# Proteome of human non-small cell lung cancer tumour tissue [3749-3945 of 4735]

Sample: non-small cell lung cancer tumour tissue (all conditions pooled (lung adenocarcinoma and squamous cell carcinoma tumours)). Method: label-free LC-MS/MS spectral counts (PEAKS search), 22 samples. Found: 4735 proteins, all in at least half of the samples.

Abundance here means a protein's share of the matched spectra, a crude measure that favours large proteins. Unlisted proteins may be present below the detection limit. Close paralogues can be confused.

| Rank | Symbol | Protein name | Amount (ppm) | Found in |
| --- | --- | --- | --- | --- |
| 3749 | CNOT9 | CCR4-NOT transcription complex subunit 9 | 33 | 15/22 |
| 3750 | STK26 | Serine/threonine-protein kinase 26 | 33 | 15/22 |
| 3751 | VTA1 | Vacuolar protein sorting-associated protein VTA1 homolog | 33 | 17/22 |
| 3752 | PIK3C2A | Phosphatidylinositol 4-phosphate 3-kinase C2 domain-containing subunit alpha | 33 | 16/22 |
| 3753 | SUPV3L1 | ATP-dependent RNA helicase SUPV3L1, mitochondrial | 33 | 16/22 |
| 3754 | RAB22A | Ras-related protein Rab-22A | 33 | 21/22 |
| 3755 | TRIM33 | E3 ubiquitin-protein ligase TRIM33 | 33 | 18/22 |
| 3756 | HARS2 | Histidine--tRNA ligase, mitochondrial | 33 | 16/22 |
| 3757 | JPT1 | Jupiter microtubule associated homolog 1 | 33 | 15/22 |
| 3758 | SURF1 | Surfeit locus protein 1 | 33 | 17/22 |
| 3759 | CRNKL1 | Crooked neck-like protein 1 | 33 | 20/22 |
| 3760 | BRD4 | Bromodomain-containing protein 4 | 33 | 16/22 |
| 3761 | IRF4 | Interferon regulatory factor 4 | 33 | 20/22 |
| 3762 | SH2D1A | SH2 domain-containing protein 1A | 33 | 18/22 |
| 3763 | ATP1A2 | Sodium/potassium-transporting ATPase subunit alpha-2 | 32 | 17/22 |
| 3764 | LDAH | Lipid droplet-associated hydrolase | 32 | 18/22 |
| 3765 | SOWAHC | Ankyrin repeat domain-containing protein SOWAHC | 32 | 18/22 |
| 3766 | OSTC | Oligosaccharyltransferase complex subunit OSTC | 32 | 21/22 |
| 3767 | PPCDC | Phosphopantothenoylcysteine decarboxylase | 32 | 17/22 |
| 3768 | ASPN | Asporin | 32 | 13/22 |
| 3769 | RAB12 | Ras-related protein Rab-12 | 32 | 22/22 |
| 3770 | CAP2 | Adenylyl cyclase-associated protein 2 | 32 | 18/22 |
| 3771 | FRYL | Protein furry homolog-like | 32 | 18/22 |
| 3772 | ARMH3 | Armadillo-like helical domain-containing protein 3 | 32 | 18/22 |
| 3773 | RRP1 | Ribosomal RNA processing protein 1 homolog A | 32 | 21/22 |
| 3774 | MRPL9 | Large ribosomal subunit protein bL9m | 32 | 15/22 |
| 3775 | PAM16 | Mitochondrial import inner membrane translocase subunit TIM16 | 32 | 18/22 |
| 3776 | NDUFAB1 | Acyl carrier protein, mitochondrial | 32 | 21/22 |
| 3777 | IRF6 | Interferon regulatory factor 6 | 32 | 12/22 |
| 3778 | SLAIN2 | SLAIN motif-containing protein 2 | 32 | 18/22 |
| 3779 | TSC2 | Tuberin | 32 | 21/22 |
| 3780 | ATP6AP2 | Renin receptor | 32 | 16/22 |
| 3781 | RNF20 | E3 ubiquitin-protein ligase BRE1A | 32 | 16/22 |
| 3782 | EXOSC4 | Exosome complex component RRP41 | 32 | 18/22 |
| 3783 | MCAT | Malonyl-CoA-acyl carrier protein transacylase, mitochondrial | 32 | 15/22 |
| 3784 | CHM | Rab proteins geranylgeranyltransferase component A 1 | 32 | 16/22 |
| 3785 | MME | Neprilysin | 32 | 12/22 |
| 3786 | SPRR1B | Cornifin-B | 32 | 13/22 |
| 3787 | CWC15 | Spliceosome-associated protein CWC15 homolog | 32 | 16/22 |
| 3788 | NOTCH2 | Neurogenic locus notch homolog protein 2 | 32 | 18/22 |
| 3789 | NUDT3 | Diphosphoinositol polyphosphate phosphohydrolase 1 | 32 | 21/22 |
| 3790 | TEP1 | Telomerase protein component 1 | 32 | 14/22 |
| 3791 | MECR | Enoyl-[acyl-carrier-protein] reductase, mitochondrial | 32 | 17/22 |
| 3792 | TMEM209 | Transmembrane protein 209 | 32 | 15/22 |
| 3793 | CUSTOS | Protein CUSTOS | 32 | 16/22 |
| 3794 | STX3 | Syntaxin-3 | 32 | 17/22 |
| 3795 | RBM17 | Splicing factor 45 | 32 | 14/22 |
| 3796 | CCDC97 | Coiled-coil domain-containing protein 97 | 31 | 19/22 |
| 3797 | GPC4 | Glypican-4 | 31 | 13/22 |
| 3798 | CNOT2 | CCR4-NOT transcription complex subunit 2 | 31 | 15/22 |
| 3799 | DHX57 | Putative ATP-dependent RNA helicase DHX57 | 31 | 16/22 |
| 3800 | YIF1A | Protein YIF1A | 31 | 17/22 |
| 3801 | ST14 | Suppressor of tumorigenicity 14 protein | 31 | 16/22 |
| 3802 | NCK2 | Cytoplasmic protein NCK2 | 31 | 16/22 |
| 3803 | HABP2 | Factor VII-activating protease | 31 | 16/22 |
| 3804 | DCTN5 | Dynactin subunit 5 | 31 | 21/22 |
| 3805 | EP300 | Histone acetyltransferase p300 | 31 | 19/22 |
| 3806 | DERL3 | Derlin-3 | 31 | 15/22 |
| 3807 | VPS50 | Syndetin | 31 | 16/22 |
| 3808 | MLPH | Melanophilin | 31 | 11/22 |
| 3809 | UQCRQ | Cytochrome b-c1 complex subunit 8 | 31 | 18/22 |
| 3810 | NR2C2AP | Nuclear receptor 2C2-associated protein | 31 | 19/22 |
| 3811 | KBTBD11 | Kelch repeat and BTB domain-containing protein 11 | 31 | 15/22 |
| 3812 | CHDH | Choline dehydrogenase, mitochondrial | 31 | 16/22 |
| 3813 | KYAT3 | Kynurenine--oxoglutarate transaminase 3 | 31 | 12/22 |
| 3814 | IWS1 | Protein IWS1 homolog | 31 | 17/22 |
| 3815 | POGLUT1 | Protein O-glucosyltransferase 1 | 31 | 18/22 |
| 3816 | VAMP3 | Vesicle-associated membrane protein 3 | 31 | 22/22 |
| 3817 | TMEM245 | Transmembrane protein 245 | 31 | 19/22 |
| 3818 | NDUFAF4 | NADH dehydrogenase [ubiquinone] 1 alpha subcomplex assembly factor 4 | 31 | 22/22 |
| 3819 | MPV17 | Mitochondrial inner membrane protein Mpv17 | 31 | 16/22 |
| 3820 | CYBC1 | Cytochrome b-245 chaperone 1 | 31 | 19/22 |
| 3821 | RAB25 | Ras-related protein Rab-25 | 31 | 19/22 |
| 3822 | DDX50 | ATP-dependent RNA helicase DDX50 | 30 | 19/22 |
| 3823 | TRIM65 | E3 ubiquitin-protein ligase TRIM65 | 30 | 14/22 |
| 3824 | OSBPL11/OSBPL10 | Oxysterol-binding protein-related protein 11 | 30 | 17/22 |
| 3825 | CCDC124 | Coiled-coil domain-containing protein 124 | 30 | 17/22 |
| 3826 | SMAP1 | Stromal membrane-associated protein 1 | 30 | 17/22 |
| 3827 | NOL3 | Nucleolar protein 3 | 30 | 15/22 |
| 3828 | SSH1 | Protein phosphatase Slingshot homolog 1 | 30 | 20/22 |
| 3829 | PCID2 | PCI domain-containing protein 2 | 30 | 15/22 |
| 3830 | ELAC2 | Zinc phosphodiesterase ELAC protein 2 | 30 | 12/22 |
| 3831 | TAF10 | Transcription initiation factor TFIID subunit 10 | 30 | 21/22 |
| 3832 | MAPKAPK3 | MAP kinase-activated protein kinase 3 | 30 | 16/22 |
| 3833 | TRAPPC3 | Trafficking protein particle complex subunit 3 | 30 | 17/22 |
| 3834 | SYNGR2 | Synaptogyrin-2 | 30 | 20/22 |
| 3835 | ABAT | 4-aminobutyrate aminotransferase, mitochondrial | 30 | 16/22 |
| 3836 | ANO10 | Anoctamin-10 | 30 | 18/22 |
| 3837 | ALOX5AP | Arachidonate 5-lipoxygenase-activating protein | 30 | 15/22 |
| 3838 | LRRC57 | Leucine-rich repeat-containing protein 57 | 30 | 16/22 |
| 3839 | ZFYVE16 | Zinc finger FYVE domain-containing protein 16 | 30 | 15/22 |
| 3840 | SAMD9L | Sterile alpha motif domain-containing protein 9-like | 30 | 16/22 |
| 3841 | IRF2BP1 | Interferon regulatory factor 2-binding protein 1 | 30 | 14/22 |
| 3842 | AARS2 | Alanine--tRNA ligase, mitochondrial | 30 | 15/22 |
| 3843 | NOSIP | Nitric oxide synthase-interacting protein | 30 | 15/22 |
| 3844 | VPS26B | Vacuolar protein sorting-associated protein 26B | 30 | 19/22 |
| 3845 | PGGT1B | Geranylgeranyl transferase type-1 subunit beta | 30 | 18/22 |
| 3846 | FUCA2 | Plasma alpha-L-fucosidase | 30 | 15/22 |
| 3847 | CALCRL | Calcitonin gene-related peptide type 1 receptor | 30 | 14/22 |
| 3848 | ATXN3 | Ataxin-3 | 30 | 17/22 |
| 3849 | HOMER3 | Homer protein homolog 3 | 30 | 17/22 |
| 3850 | PALD1 | Paladin | 30 | 14/22 |
| 3851 | TMEM222 | Transmembrane protein 222 | 30 | 14/22 |
| 3852 | NCAPD2 | Condensin complex subunit 1 | 30 | 12/22 |
| 3853 | ARHGAP12 | Rho GTPase-activating protein 12 | 29 | 17/22 |
| 3854 | SRSF5 | Serine/arginine-rich splicing factor 5 | 29 | 15/22 |
| 3855 | PODXL | Podocalyxin | 29 | 17/22 |
| 3856 | TRIM56 | E3 ubiquitin-protein ligase TRIM56 | 29 | 17/22 |
| 3857 | INSR | Insulin receptor | 29 | 15/22 |
| 3858 | METTL3 | N(6)-adenosine-methyltransferase catalytic subunit METTL3 | 29 | 17/22 |
| 3859 | PAPLN | Papilin | 29 | 14/22 |
| 3860 | MRRF | Ribosome-recycling factor, mitochondrial | 29 | 16/22 |
| 3861 | DCTN3 | Dynactin subunit 3 | 29 | 20/22 |
| 3862 | TOM1L2 | TOM1-like protein 2 | 29 | 16/22 |
| 3863 | CIB1 | Calcium and integrin-binding protein 1 | 29 | 15/22 |
| 3864 | PNN | Pinin | 29 | 14/22 |
| 3865 | OCRL | Inositol polyphosphate 5-phosphatase OCRL | 29 | 14/22 |
| 3866 | ZC3H18 | Zinc finger CCCH domain-containing protein 18 | 29 | 19/22 |
| 3867 | ADAM17 | Disintegrin and metalloproteinase domain-containing protein 17 | 29 | 15/22 |
| 3868 | CMTR1 | Cap-specific mRNA (nucleoside-2'-O-)-methyltransferase 1 | 29 | 18/22 |
| 3869 | VKORC1 | Vitamin K epoxide reductase complex subunit 1 | 29 | 21/22 |
| 3870 | ZFPL1 | Zinc finger protein-like 1 | 29 | 17/22 |
| 3871 | XIAP | E3 ubiquitin-protein ligase XIAP | 29 | 18/22 |
| 3872 | MXRA7 | Matrix-remodeling-associated protein 7 | 29 | 22/22 |
| 3873 | UBR2 | E3 ubiquitin-protein ligase UBR2 | 29 | 15/22 |
| 3874 | MRPS9 | Small ribosomal subunit protein uS9m | 29 | 17/22 |
| 3875 | ERBB2 | Receptor tyrosine-protein kinase erbB-2 | 29 | 16/22 |
| 3876 | LMOD1 | Leiomodin-1 | 29 | 16/22 |
| 3877 | ORC4 | Origin recognition complex subunit 4 | 29 | 15/22 |
| 3878 | LSR | Lipolysis-stimulated lipoprotein receptor | 29 | 13/22 |
| 3879 | C1QC | Complement C1q subcomponent subunit C | 29 | 21/22 |
| 3880 | DCAF1 | DDB1- and CUL4-associated factor 1 | 29 | 14/22 |
| 3881 | NELFCD | Negative elongation factor C/D | 29 | 17/22 |
| 3882 | AAR2 | Protein AAR2 homolog | 29 | 17/22 |
| 3883 | MIPEP | Mitochondrial intermediate peptidase | 28 | 16/22 |
| 3884 | CYP51A1 | Lanosterol 14-alpha demethylase | 28 | 14/22 |
| 3885 | NOP9 | Nucleolar protein 9 | 28 | 14/22 |
| 3886 | Q6ZSR9 | Uncharacterized protein FLJ45252 | 28 | 16/22 |
| 3887 | UBE2H | Ubiquitin-conjugating enzyme E2 H | 28 | 15/22 |
| 3888 | SDF4 | 45 kDa calcium-binding protein | 28 | 15/22 |
| 3889 | PPP1R11 | E3 ubiquitin-protein ligase PPP1R11 | 28 | 15/22 |
| 3890 | RIMOC1 | RAB7A-interacting MON1-CCZ1 complex subunit 1 | 28 | 15/22 |
| 3891 | TMF1 | TATA element modulatory factor | 28 | 17/22 |
| 3892 | ZC3H11A | Zinc finger CCCH domain-containing protein 11A | 28 | 13/22 |
| 3893 | TMBIM1 | Protein lifeguard 3 | 28 | 17/22 |
| 3894 | ELOA | Elongin-A | 28 | 18/22 |
| 3895 | RHEB | GTP-binding protein Rheb | 28 | 16/22 |
| 3896 | PLGRKT | Plasminogen receptor (KT) | 28 | 18/22 |
| 3897 | IMPACT | Protein IMPACT | 28 | 18/22 |
| 3898 | COX6B1 | Cytochrome c oxidase subunit 6B1 | 28 | 17/22 |
| 3899 | APOL2 | Apolipoprotein L2 | 28 | 21/22 |
| 3900 | EPS8L1 | Epidermal growth factor receptor kinase substrate 8-like protein 1 | 28 | 13/22 |
| 3901 | CTSK | Cathepsin K | 28 | 15/22 |
| 3902 | SAA1 | Serum amyloid A-1 protein | 28 | 11/22 |
| 3903 | NUDT14 | Uridine diphosphate glucose pyrophosphatase NUDT14 | 28 | 17/22 |
| 3904 | ZFAND1 | AN1-type zinc finger protein 1 | 28 | 14/22 |
| 3905 | FOXK1 | Forkhead box protein K1 | 28 | 14/22 |
| 3906 | CD34 | Hematopoietic progenitor cell antigen CD34 | 28 | 18/22 |
| 3907 | AGO3 | Protein argonaute-3 | 28 | 14/22 |
| 3908 | IGLV1-47 | Immunoglobulin lambda variable 1-47 | 28 | 19/22 |
| 3909 | EGLN1 | Egl nine homolog 1 | 28 | 20/22 |
| 3910 | PSMG3 | Proteasome assembly chaperone 3 | 28 | 15/22 |
| 3911 | TFIP11 | Tuftelin-interacting protein 11 | 28 | 15/22 |
| 3912 | PYM1 | Partner of Y14 and mago | 28 | 16/22 |
| 3913 | HIKESHI | Protein Hikeshi | 28 | 16/22 |
| 3914 | DTD1 | D-aminoacyl-tRNA deacylase 1 | 28 | 21/22 |
| 3915 | CC2D1B | Coiled-coil and C2 domain-containing protein 1B | 28 | 17/22 |
| 3916 | UBE2A | Ubiquitin-conjugating enzyme E2 A | 27 | 12/22 |
| 3917 | MAIP1 | m-AAA protease-interacting protein 1, mitochondrial | 27 | 21/22 |
| 3918 | B3GAT3 | Galactosylgalactosylxylosylprotein 3-beta-glucuronosyltransferase 3 | 27 | 12/22 |
| 3919 | CDC73 | Parafibromin | 27 | 16/22 |
| 3920 | STAG2/STAG1 | Cohesin subunit SA-2 | 27 | 15/22 |
| 3921 | GMPR | GMP reductase 1 | 27 | 20/22 |
| 3922 | RTKN | Rhotekin | 27 | 16/22 |
| 3923 | PLEKHF1 | Pleckstrin homology domain-containing family F member 1 | 27 | 19/22 |
| 3924 | DNAJC2 | DnaJ homolog subfamily C member 2 | 27 | 13/22 |
| 3925 | GLE1 | mRNA export factor GLE1 | 27 | 17/22 |
| 3926 | PSEN1 | Presenilin-1 | 27 | 18/22 |
| 3927 | PDZD11 | PDZ domain-containing protein 11 | 27 | 15/22 |
| 3928 | AFTPH | Aftiphilin | 27 | 15/22 |
| 3929 | CFP | Properdin | 27 | 17/22 |
| 3930 | TP53RK | EKC/KEOPS complex subunit TP53RK | 27 | 18/22 |
| 3931 | RAB8B | Ras-related protein Rab-8B | 27 | 15/22 |
| 3932 | TRIM4 | E3 ubiquitin-protein ligase TRIM4 | 27 | 16/22 |
| 3933 | ENPP4 | Bis(5'-adenosyl)-triphosphatase ENPP4 | 27 | 13/22 |
| 3934 | ELOVL1 | Very long chain fatty acid elongase 1 | 27 | 16/22 |
| 3935 | SFT2D3 | Vesicle transport protein SFT2C | 27 | 16/22 |
| 3936 | MTMR1 | Phosphatidylinositol-3-phosphate phosphatase MTMR1 | 27 | 14/22 |
| 3937 | VPS52 | Vacuolar protein sorting-associated protein 52 homolog | 27 | 17/22 |
| 3938 | ARL6IP1 | ADP-ribosylation factor-like protein 6-interacting protein 1 | 27 | 18/22 |
| 3939 | UBE2F | NEDD8-conjugating enzyme UBE2F | 27 | 15/22 |
| 3940 | IGKV1D-33/IGKV1-33 | Immunoglobulin kappa variable 1D-33 | 27 | 21/22 |
| 3941 | MRPS23 | Small ribosomal subunit protein mS23 | 27 | 14/22 |
| 3942 | CDK1 | Cyclin-dependent kinase 1 | 27 | 13/22 |
| 3943 | CD3E | T-cell surface glycoprotein CD3 epsilon chain | 27 | 14/22 |
| 3944 | POLR2M | DNA-directed RNA polymerase II subunit GRINL1A | 27 | 16/22 |
| 3945 | NF1 | Neurofibromin | 27 | 15/22 |